Title: Danio rerio fabp4a, Fatty acid binding protein 11a [Q66I80]

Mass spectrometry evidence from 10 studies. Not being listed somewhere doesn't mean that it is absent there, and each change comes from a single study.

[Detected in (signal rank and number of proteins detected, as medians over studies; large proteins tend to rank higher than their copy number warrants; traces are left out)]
eye  rank 72 of 1700 (2 studies, 71 to 73)
endothelial cells  rank 87 of 2000 (1 study)
testis  rank 89 of 1100 (1 study)
heart atrium  rank 90 of 830 (1 study)
heart  rank 190 of 1200 (1 study)
liver  rank 520 of 5200 (1 study)
embryo  rank 350 of 1500 (1 study)
sperm  rank 1200 of 4700 (1 study)

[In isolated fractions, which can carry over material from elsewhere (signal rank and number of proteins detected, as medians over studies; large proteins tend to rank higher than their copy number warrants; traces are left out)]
lens, cortex  rank 28 of 1600 (1 study)
lens, nucleus  rank 34 of 1500 (1 study)